4-O-Glucosyl-sinapic acid

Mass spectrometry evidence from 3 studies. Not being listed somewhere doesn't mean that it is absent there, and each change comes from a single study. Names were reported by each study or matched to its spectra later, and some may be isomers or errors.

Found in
- fruit (Eriobotrya japonica) | 1 study
- fruit (Prunus armeniaca) | 1 study

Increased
- phloem of green ash (Fraxinus pennsylvanica) trees infested by emerald ash borer, sampled in a natural forest; infested gallery phloem vs adjacent uninfested phloem: quantified only in Green ash gallery (n=4)
- phloem of white ash (Fraxinus americana) trees infested by emerald ash borer, sampled in a natural forest; infested gallery phloem vs adjacent uninfested phloem: quantified only in White ash gallery (n=4)